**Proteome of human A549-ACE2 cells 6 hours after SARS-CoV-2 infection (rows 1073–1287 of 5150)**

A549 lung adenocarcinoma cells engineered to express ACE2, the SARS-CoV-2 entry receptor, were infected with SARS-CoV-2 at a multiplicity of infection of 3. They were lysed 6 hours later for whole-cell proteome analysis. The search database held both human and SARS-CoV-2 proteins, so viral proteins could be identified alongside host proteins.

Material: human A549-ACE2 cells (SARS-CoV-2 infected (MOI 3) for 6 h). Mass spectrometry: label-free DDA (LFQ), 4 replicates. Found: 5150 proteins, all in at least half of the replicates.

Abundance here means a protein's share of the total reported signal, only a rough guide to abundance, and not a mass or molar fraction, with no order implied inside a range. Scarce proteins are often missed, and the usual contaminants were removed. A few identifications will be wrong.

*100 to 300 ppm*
{"gene_name": "ADI1", "matched_species": "Homo sapiens"}
{"gene_name": "ADK", "matched_species": "Homo sapiens"}
{"gene_name": "AGL", "matched_species": "Homo sapiens"}
{"gene_name": "AK1", "matched_species": "Homo sapiens"}
{"gene_name": "ALDH2", "matched_species": "Homo sapiens"}
{"gene_name": "AP2A1", "matched_species": "Homo sapiens"}
{"gene_name": "ARPC2", "matched_species": "Homo sapiens"}
{"gene_name": "ARPC3", "matched_species": "Homo sapiens"}
{"gene_name": "ATP5MG", "matched_species": "Homo sapiens"}
{"gene_name": "ATP6V1B2", "matched_species": "Homo sapiens"}
{"gene_name": "BASP1", "matched_species": "Homo sapiens"}
{"gene_name": "BCAS2", "matched_species": "Homo sapiens"}
{"gene_name": "BOP1", "matched_species": "Homo sapiens"}
{"gene_name": "CBX5", "matched_species": "Homo sapiens"}
{"gene_name": "CCDC47", "matched_species": "Homo sapiens"}
{"gene_name": "CDK4", "matched_species": "Homo sapiens"}
{"gene_name": "CEBPZ", "matched_species": "Homo sapiens"}
{"gene_name": "CHCHD3", "matched_species": "Homo sapiens"}
{"gene_name": "CIRBP", "matched_species": "Homo sapiens"}
{"gene_name": "CLINT1", "matched_species": "Homo sapiens"}
{"gene_name": "CNDP2", "matched_species": "Homo sapiens"}
{"gene_name": "CNP", "matched_species": "Homo sapiens"}
{"gene_name": "COMT", "matched_species": "Homo sapiens"}
{"gene_name": "COPE", "matched_species": "Homo sapiens"}
{"gene_name": "COPZ1", "matched_species": "Homo sapiens"}
{"gene_name": "CPS1", "matched_species": "Homo sapiens"}
{"gene_name": "CSNK2A2", "matched_species": "Homo sapiens"}
{"gene_name": "CYRIB", "matched_species": "Homo sapiens"}
{"gene_name": "DDX23", "matched_species": "Homo sapiens"}
{"gene_name": "DDX27", "matched_species": "Homo sapiens"}
{"gene_name": "DDX56", "matched_species": "Homo sapiens"}
{"gene_name": "DLST", "matched_species": "Homo sapiens"}
{"gene_name": "DNAAF5", "matched_species": "Homo sapiens"}
{"gene_name": "DNAJB1", "matched_species": "Homo sapiens"}
{"gene_name": "DNAJC9", "matched_species": "Homo sapiens"}
{"gene_name": "DNPH1", "matched_species": "Homo sapiens"}
{"gene_name": "DPP3", "matched_species": "Homo sapiens"}
{"gene_name": "DYNC1I2", "matched_species": "Homo sapiens"}
{"gene_name": "DYNLRB1", "matched_species": "Homo sapiens"}
{"gene_name": "ECI1", "matched_species": "Homo sapiens"}
{"gene_name": "EIF2B1", "matched_species": "Homo sapiens"}
{"gene_name": "EIF3J", "matched_species": "Homo sapiens"}
{"gene_name": "ELOB", "matched_species": "Homo sapiens"}
{"gene_name": "ELP1", "matched_species": "Homo sapiens"}
{"gene_name": "EMC1", "matched_species": "Homo sapiens"}
{"gene_name": "ENOPH1", "matched_species": "Homo sapiens"}
{"gene_name": "EPB41", "matched_species": "Homo sapiens"}
{"gene_name": "ERO1A", "matched_species": "Homo sapiens"}
{"gene_name": "FAF2", "matched_species": "Homo sapiens"}
{"gene_name": "FANCI", "matched_species": "Homo sapiens"}
{"gene_name": "FTSJ3", "matched_species": "Homo sapiens"}
{"gene_name": "GAPVD1", "matched_species": "Homo sapiens"}
{"gene_name": "GBF1", "matched_species": "Homo sapiens"}
{"gene_name": "GCC2", "matched_species": "Homo sapiens"}
{"gene_name": "GDI1", "matched_species": "Homo sapiens"}
{"gene_name": "GLA", "matched_species": "Homo sapiens"}
{"gene_name": "GOLGB1", "matched_species": "Homo sapiens"}
{"gene_name": "HACD3", "matched_species": "Homo sapiens"}
{"gene_name": "HDAC2", "matched_species": "Homo sapiens"}
{"gene_name": "HDGFL2", "matched_species": "Homo sapiens"}
{"gene_name": "HM13", "matched_species": "Homo sapiens"}
{"gene_name": "HMBS", "matched_species": "Homo sapiens"}
{"gene_name": "HP1BP3", "matched_species": "Homo sapiens"}
{"gene_name": "HSPA14", "matched_species": "Homo sapiens"}
{"gene_name": "IDH2", "matched_species": "Homo sapiens"}
{"gene_name": "IGF2BP3", "matched_species": "Homo sapiens"}
{"gene_name": "IK", "matched_species": "Homo sapiens"}
{"gene_name": "IPO11", "matched_species": "Homo sapiens"}
{"gene_name": "IRF2BP2", "matched_species": "Homo sapiens"}
{"gene_name": "LRRC40", "matched_species": "Homo sapiens"}
{"gene_name": "LRRFIP1", "matched_species": "Homo sapiens"}
{"gene_name": "MANF", "matched_species": "Homo sapiens"}
{"gene_name": "MAPRE2", "matched_species": "Homo sapiens"}
{"gene_name": "MAT2B", "matched_species": "Homo sapiens"}
{"gene_name": "MCFD2", "matched_species": "Homo sapiens"}
{"gene_name": "MPI", "matched_species": "Homo sapiens"}
{"gene_name": "MRE11", "matched_species": "Homo sapiens"}
{"gene_name": "MRPS22", "matched_species": "Homo sapiens"}
{"gene_name": "MTAP", "matched_species": "Homo sapiens"}
{"gene_name": "MYG1", "matched_species": "Homo sapiens"}
{"gene_name": "NAXE", "matched_species": "Homo sapiens"}
{"gene_name": "NCAPH", "matched_species": "Homo sapiens"}
{"gene_name": "NCBP1", "matched_species": "Homo sapiens"}
{"gene_name": "NDUFA5", "matched_species": "Homo sapiens"}
{"gene_name": "NDUFS2", "matched_species": "Homo sapiens"}
{"gene_name": "NOC3L", "matched_species": "Homo sapiens"}
{"gene_name": "NOP14", "matched_species": "Homo sapiens"}
{"gene_name": "NUP214", "matched_species": "Homo sapiens"}
{"gene_name": "PACSIN2", "matched_species": "Homo sapiens"}
{"gene_name": "PAFAH1B1", "matched_species": "Homo sapiens"}
{"gene_name": "PCBD1", "matched_species": "Homo sapiens"}
{"gene_name": "PCNP", "matched_species": "Homo sapiens"}
{"gene_name": "PDAP1", "matched_species": "Homo sapiens"}
{"gene_name": "PDLIM5", "matched_species": "Homo sapiens"}
{"gene_name": "PDXK", "matched_species": "Homo sapiens"}
{"gene_name": "PFDN6", "matched_species": "Homo sapiens"}
{"gene_name": "PFKL", "matched_species": "Homo sapiens"}
{"gene_name": "PFN2", "matched_species": "Homo sapiens"}
{"gene_name": "PGAM5", "matched_species": "Homo sapiens"}
{"gene_name": "PGLS", "matched_species": "Homo sapiens"}
{"gene_name": "PGP", "matched_species": "Homo sapiens"}
{"gene_name": "PMPCA", "matched_species": "Homo sapiens"}
{"gene_name": "PMPCB", "matched_species": "Homo sapiens"}
{"gene_name": "PNPT1", "matched_species": "Homo sapiens"}
{"gene_name": "POLR2A", "matched_species": "Homo sapiens"}
{"gene_name": "PPA2", "matched_species": "Homo sapiens"}
{"gene_name": "PPAT", "matched_species": "Homo sapiens"}
{"gene_name": "PPP2R2A", "matched_species": "Homo sapiens"}
{"gene_name": "PPP6R3", "matched_species": "Homo sapiens"}
{"gene_name": "PREP", "matched_species": "Homo sapiens"}
{"gene_name": "PRKAR2A", "matched_species": "Homo sapiens"}
{"gene_name": "PRPF31", "matched_species": "Homo sapiens"}
{"gene_name": "PTGR1", "matched_species": "Homo sapiens"}
{"gene_name": "PTPN11", "matched_species": "Homo sapiens"}
{"gene_name": "RAB10", "matched_species": "Homo sapiens"}
{"gene_name": "RAB14", "matched_species": "Homo sapiens"}
{"gene_name": "RAB2A", "matched_species": "Homo sapiens"}
{"gene_name": "RALY", "matched_species": "Homo sapiens"}
{"gene_name": "RBM28", "matched_species": "Homo sapiens"}
{"gene_name": "rep", "matched_species": "Severe acute respiratory syndrome coronavirus 2"}
{"gene_name": "RNF40", "matched_species": "Homo sapiens"}
{"gene_name": "RPE", "matched_species": "Homo sapiens"}
{"gene_name": "RPRD1B", "matched_species": "Homo sapiens"}
{"gene_name": "SART1", "matched_species": "Homo sapiens"}
{"gene_name": "SART3", "matched_species": "Homo sapiens"}
{"gene_name": "SBDS", "matched_species": "Homo sapiens"}
{"gene_name": "SCAMP3", "matched_species": "Homo sapiens"}
{"gene_name": "SCFD1", "matched_species": "Homo sapiens"}
{"gene_name": "SEC13", "matched_species": "Homo sapiens"}
{"gene_name": "SEC23IP", "matched_species": "Homo sapiens"}
{"gene_name": "SEPTIN11", "matched_species": "Homo sapiens"}
{"gene_name": "SF3B4", "matched_species": "Homo sapiens"}
{"gene_name": "SGTA", "matched_species": "Homo sapiens"}
{"gene_name": "SKIC8", "matched_species": "Homo sapiens"}
{"gene_name": "SNRNP40", "matched_species": "Homo sapiens"}
{"gene_name": "SPART", "matched_species": "Homo sapiens"}
{"gene_name": "SRSF11", "matched_species": "Homo sapiens"}
{"gene_name": "SSR1", "matched_species": "Homo sapiens"}
{"gene_name": "STT3A", "matched_species": "Homo sapiens"}
{"gene_name": "SUCLG2", "matched_species": "Homo sapiens"}
{"gene_name": "SUPT6H", "matched_species": "Homo sapiens"}
{"gene_name": "TBL3", "matched_species": "Homo sapiens"}
{"gene_name": "TBRG4", "matched_species": "Homo sapiens"}
{"gene_name": "TCEA1", "matched_species": "Homo sapiens"}
{"gene_name": "THOC2", "matched_species": "Homo sapiens"}
{"gene_name": "THOP1", "matched_species": "Homo sapiens"}
{"gene_name": "TJP1", "matched_species": "Homo sapiens"}
{"gene_name": "TMED2", "matched_species": "Homo sapiens"}
{"gene_name": "TMED9", "matched_species": "Homo sapiens"}
{"gene_name": "TMOD3", "matched_species": "Homo sapiens"}
{"gene_name": "TNPO3", "matched_species": "Homo sapiens"}
{"gene_name": "TOMM20", "matched_species": "Homo sapiens"}
{"gene_name": "TOMM34", "matched_species": "Homo sapiens"}
{"gene_name": "TOR1AIP1", "matched_species": "Homo sapiens"}
{"gene_name": "TPD52", "matched_species": "Homo sapiens"}
{"gene_name": "TRA2A", "matched_species": "Homo sapiens"}
{"gene_name": "TSFM", "matched_species": "Homo sapiens"}
{"gene_name": "TUBB3", "matched_species": "Homo sapiens"}
{"gene_name": "UBE2D3/UBE2D2", "matched_species": "Homo sapiens"}
{"gene_name": "UBQLN1", "matched_species": "Homo sapiens"}
{"gene_name": "UBQLN4", "matched_species": "Homo sapiens"}
{"gene_name": "UBR4", "matched_species": "Homo sapiens"}
{"gene_name": "UCHL3", "matched_species": "Homo sapiens"}
{"gene_name": "UCHL5", "matched_species": "Homo sapiens"}
{"gene_name": "UGGT1", "matched_species": "Homo sapiens"}
{"gene_name": "UQCRH/UQCRHL", "matched_species": "Homo sapiens"}
{"gene_name": "UTP14A", "matched_species": "Homo sapiens"}
{"gene_name": "VPS26A", "matched_species": "Homo sapiens"}
{"gene_name": "WDR43", "matched_species": "Homo sapiens"}
{"gene_name": "XPNPEP1", "matched_species": "Homo sapiens"}
{"gene_name": "XPOT", "matched_species": "Homo sapiens"}
{"gene_name": "ZC3H15", "matched_species": "Homo sapiens"}
{"gene_name": "ZC3HAV1", "matched_species": "Homo sapiens"}
{"gene_name": "ZFR", "matched_species": "Homo sapiens"}

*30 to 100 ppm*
- ACSL3
- AP2B1
- AP3D1
- BAG2
- BLMH
- BMS1
- CALD1
- CD44
- CLPB
- COPG2
- CPSF7
- CTNNB1
- DAP3
- DBNL
- DDX47
- DHX36
- DYNLL1
- FXR1
- GSS
- GTPBP1
- HBS1L
- LUC7L3
- MTDH
- MTX2
- NPLOC4
- NUP50
- POP1
- PPIF
- PRPF4
- PRPS2
- PYCR2
- RPL36A
- RRP1
- SEC23A
- SEPHS1
- SNX3
- SRPK1
- TIMM8B
- TYMS
- UBA5
- WDR12